== TG 58:2 ==

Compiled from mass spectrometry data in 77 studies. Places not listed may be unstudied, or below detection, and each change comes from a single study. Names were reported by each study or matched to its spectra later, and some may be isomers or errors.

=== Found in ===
blood plasma (Homo sapiens) [13 studies]
blood serum (Homo sapiens) [6 studies]
liver (Mus musculus) [6 studies]
blood plasma (Mus musculus) [4 studies]
blood plasma (Rattus norvegicus) [4 studies]
sciatic nerve (Mus musculus) [3 studies]
subcutaneous adipose tissue (Homo sapiens) [2 studies]
Huh-7 Lok cells (Homo sapiens) [2 studies]
peritoneal macrophages (Mus musculus) [2 studies]
bone marrow-derived macrophages (Mus musculus) [2 studies]
lung airways (Mus musculus) [2 studies]
heart (Mus musculus) [2 studies]
liver (Rattus norvegicus) [2 studies]
eggs (Aedes albopictus) [1 study]
seed (Arabidopsis thaliana) [1 study]
blood plasma (Bos taurus) [1 study]
uterine flush (Bos taurus) [1 study]
follicular fluid (Bos taurus) [1 study]
duodenum (Canis lupus familiaris) [1 study]
ileum (Canis lupus familiaris) [1 study]
MDA-MB-468 cells (Homo sapiens) [1 study]
visceral adipose tissue (Homo sapiens) [1 study]
adipocytes (Homo sapiens) [1 study]
urine (Homo sapiens) [1 study]
Huh7 cells (Homo sapiens) [1 study]
GSC 8-11 cells (Homo sapiens) [1 study]
pancreatic cyst fluid (Homo sapiens) [1 study]
skeletal muscle (Homo sapiens) [1 study]
muscle (Homo sapiens) [1 study]
K562 cells (Homo sapiens) [1 study]
BT-549 cells (Homo sapiens) [1 study]
liver (Homo sapiens) [1 study]
prostate (Homo sapiens) [1 study]
22Rv1 cells (Homo sapiens) [1 study]
hepatocytes (Homo sapiens) [1 study]
HCT116 cells (Homo sapiens) [1 study]
brain organoids (Homo sapiens) [1 study]
intestinal lumen (Homo sapiens) [1 study]
stool (Homo sapiens) [1 study]
HEK293T cells (Homo sapiens) [1 study]
Hep3B cells (Homo sapiens) [1 study]
juvenile whole animal (Metacarcinus magister) [1 study]
cecal contents (Mus musculus) [1 study]
proximal small intestine (Mus musculus) [1 study]
distal small intestine (Mus musculus) [1 study]
dorsal root ganglion (Mus musculus) [1 study]
macrophages (Mus musculus) [1 study]
epididymal adipose tissue (Mus musculus) [1 study]
skeletal muscle (Mus musculus) [1 study]
cecum (Mus musculus) [1 study]
cecum (Mus musculus with Bacteroides thetaiotaomicron) [1 study]
kidney (Mus musculus) [1 study]
blood serum (Mus musculus) [1 study]
blood serum (Mus musculus with Toxoplasma gondii) [1 study]
inguinal adipose tissue (Mus musculus) [1 study]
perigonadal adipose tissue (Mus musculus) [1 study]
MC38 tumor (Mus musculus) [1 study]
visceral adipose tissue (Mus musculus) [1 study]
feces (Mus musculus) [1 study]
supraspinatus muscle (Rattus norvegicus) [1 study]
distal colon (Rattus norvegicus) [1 study]
colon (Rattus norvegicus) [1 study]
intestinal neoplasm (Rattus norvegicus) [1 study]
blood serum (Rattus norvegicus) [1 study]
gastrocnemius muscle (Rattus norvegicus) [1 study]
heart (Rattus norvegicus) [1 study]
kidney (Rattus norvegicus) [1 study]
lung (Rattus norvegicus) [1 study]
feces (microbial community with Homo sapiens) [1 study]

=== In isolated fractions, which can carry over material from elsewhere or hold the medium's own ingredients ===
culture medium (Homo sapiens) [1 study]
cultured cells, culture medium (Veillonella parvula) [1 study]

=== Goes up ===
blood plasma of healthy adults in a meal-challenge crossover study; 2 h after GLA-rich meal vs fasting baseline: 11-fold (n=22)
blood plasma of healthy adults in a meal-challenge crossover study; 2 h after control fat meal vs fasting baseline: 6.6-fold (n=20)
blood plasma of healthy adult volunteers; 2 h vs 0 h after a control-fat meal: 3.7-fold (n=20)
blood plasma of healthy adult volunteers; 4 h vs 0 h after a control-fat meal: 2.9-fold (n=20)
blood plasma of healthy adult volunteers; 2 h vs 0 h after a gamma-linolenic acid (borage oil) meal: 6.3-fold (n=22)
blood plasma of healthy adult volunteers; 4 h vs 0 h after a gamma-linolenic acid (borage oil) meal: 5.7-fold (n=22)
blood plasma of healthy adults; 2 h after control fat meal vs before the meal: 4.4-fold (n=20)
blood plasma of healthy adults; 4 h after control fat meal vs before the meal: 3.3-fold (n=20)
blood plasma of healthy adults; 2 h after GLA-rich borage oil meal vs before the meal: 7.2-fold (n=22)
blood plasma of healthy adults; 4 h after GLA-rich borage oil meal vs before the meal: 5.2-fold (n=22)
blood plasma of healthy adults; 2 h vs 0 h after control fat meal: 5.3-fold (n=20)
blood plasma of healthy adults; 4 h vs 0 h after control fat meal: 3.8-fold (n=20)
blood plasma of healthy adults; 2 h vs 0 h after gamma-linolenic acid fat meal: 9.2-fold (n=22)
blood plasma of healthy adults; 4 h vs 0 h after gamma-linolenic acid fat meal: 6.4-fold (n=22)
blood plasma of healthy adults; 2 h vs 0 h after a control fat meal: 7.2-fold (n=20)
blood plasma of healthy adults; 4 h vs 0 h after a control fat meal: 5.1-fold (n=20)
blood plasma of healthy adults; 2 h vs 0 h after a gamma-linolenic acid-rich fat meal: 12-fold (n=22)
blood plasma of healthy adults; 4 h vs 0 h after a gamma-linolenic acid-rich fat meal: 8.8-fold (n=22)
blood plasma of healthy adult volunteers; 2 h after GLA fat meal vs baseline: 8.6-fold (n=22)
blood plasma of healthy adult volunteers; 4 h after GLA fat meal vs baseline: 6.2-fold (n=22)
blood plasma of healthy adult volunteers; 2 h after control fat meal vs baseline: 5.2-fold (n=20)
blood plasma of healthy adult humans; 2 h vs 0 h after control fat meal: 8.8-fold (n=20)
blood plasma of healthy adult humans; 4 h vs 0 h after control fat meal: 5.4-fold (n=20)
blood plasma of healthy adult humans; 2 h vs 0 h after gamma-linolenic acid fat meal: 13-fold (n=22)
blood plasma of healthy adult humans; 4 h vs 0 h after gamma-linolenic acid fat meal: 9.5-fold (n=22)
blood plasma of healthy adults; 4 h after control fat meal vs before the meal: 6.2-fold (n=20)
blood plasma of healthy adults; 2 h after GLA-rich borage oil meal vs before the meal: 16-fold (n=22)
blood plasma of healthy adults; 4 h after GLA-rich borage oil meal vs before the meal: 12-fold (n=22)
blood plasma of healthy adults; 4 h after control fat meal vs before the meal: 2.5-fold (n=20)
blood plasma of healthy adults; 4 h after gamma-linolenic acid (borage oil) meal vs before the meal: 3.9-fold (n=22)
blood plasma of rats fed a low-fat control diet; after meal vs before meal, control low-fat diet: 2.7-fold (n=10)
blood plasma of rats fed a high-fat diet; after meal vs before meal, high-fat diet: 1.8-fold (n=10)
blood plasma of Ldlr-/- mice fed a high-fat diet enriched in trans unsaturated fatty acids vs blood plasma of Ldlr-/- mice fed a high-fat diet enriched in cis unsaturated fatty acids; trans vs cis unsaturated high-fat diet: 1.8-fold (n=10)
human iPSC-derived brain organoids; PTEN and TP53 knockout vs wild type, both 1 month old: 2.4-fold (n=5)
human iPSC-derived brain organoids; PTEN and TP53 knockout vs wild type, both 4 months old: 3.2-fold (n=5)
human iPSC-derived brain organoids; PTEN, TP53, CDKN2A and CDKN2B knockout vs wild type, both 4 months old: 2-fold (n=5)
human HCT 116 colon carcinoma cells; outer layer of 3D spheroid vs 2D monolayer: 5.5-fold (n=4)
human Hep3B cells expressing wild-type PNPLA3; oleic acid (24 h) vs basal medium, in wild-type PNPLA3 cells: 1.7-fold (n=12)
cultured primary human hepatocytes; fatty acid-enriched medium vs untreated: 5.5-fold (n=4)
human K562 cells; 1000 nM methotrexate (24 h) vs vehicle: 1.5-fold (n=10)
liver of 70-day-old male Sprague Dawley rats; neonatal bisphenol A vs vehicle, measured at 70 days: 1.8-fold (n=5)
liver of adult male C57BL/6JRcc mice; high-fat diet vs control diet after lactation, control diet from mother and during lactation: 3.1-fold (n=3)
liver of adult male C57BL/6 mice; high-fat diet for offspring vs control diet, mothers on control diet: 2.1-fold (n=5)
liver of adult male C57BL/6 mice; maternal high-fat diet vs maternal control diet, offspring on control diet: 3.9-fold (n=5)
liver of adult male C57BL/6 mice; high-fat diet for mother and offspring vs control diet for both: 6.3-fold (n=4)
prostate tissue from prostate cancer patients; prostate cancer vs adjacent benign tissue: 1.9-fold (n=48)
sciatic nerve of mice; db/db diabetic vs db/m control: 2-fold (n=10)
left supraspinatus muscle of rats; 60 days after rotator cuff tear vs before tear: 33-fold (n=5)

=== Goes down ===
blood plasma of male C57BL/6 mice; high-fat diet vs control diet, at 24 weeks: 2-fold (n=8)
blood plasma of Ldlr-/- mice fed a high-fat diet enriched in trans unsaturated fatty acids; myriocin vs no myriocin, both on trans-unsaturated high-fat diet: 3.5-fold (n=10)
serum of adult male and female Sprague-Dawley rats; repeated closed-head impacts vs sham, 4 h after: 2.8-fold (n=11)
human BT-549 breast cancer cells; eleostearic acid (25 µM, 8 h) vs vehicle, both with non-targeting siRNA: 2.9-fold (n=3)
human BT-549 breast cancer cells; eleostearic acid (25 µM, 8 h) vs vehicle, both with ACSL1 siRNA: 1.9-fold (n=3)
dorsal root ganglia of male C57BL/6 mice; diet reversal to 10% fat vs continued high-fat diet, at 24 weeks: 1.9-fold (n=10)
visceral adipose tissue of C57BL/6 mice bearing MC38 tumors; high fat diet vs control diet: 1.5-fold (n=5)